== Gallus gallus LOC769729 (Uncharacterized protein) [A0A3Q2UIJ5] ==

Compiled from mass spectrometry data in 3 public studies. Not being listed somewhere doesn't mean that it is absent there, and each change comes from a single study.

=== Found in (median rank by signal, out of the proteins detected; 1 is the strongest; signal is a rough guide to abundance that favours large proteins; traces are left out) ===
liver; #1000 of 5300 (1 study)
bursa of Fabricius (Gallus gallus with Reticuloendotheliosis virus); #2100 of 5600 (1 study)

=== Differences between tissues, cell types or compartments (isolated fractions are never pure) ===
migrasomes (collagen) vs cell body — Gallus gallus embryo cells — 4× higher (n=3)